== Neurospora crassa Betaine aldehyde dehydrogenase 2 (NCU08669) [Q7S8W6] ==

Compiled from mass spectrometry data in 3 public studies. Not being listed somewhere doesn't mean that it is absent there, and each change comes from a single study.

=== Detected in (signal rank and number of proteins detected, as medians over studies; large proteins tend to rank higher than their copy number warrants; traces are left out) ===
- conidia — #470 of 3600 (1 study)
- mycelium — #660 of 3600 (1 study)
- cultured cells — #820 of 3200 (2 studies, 560 to 1100)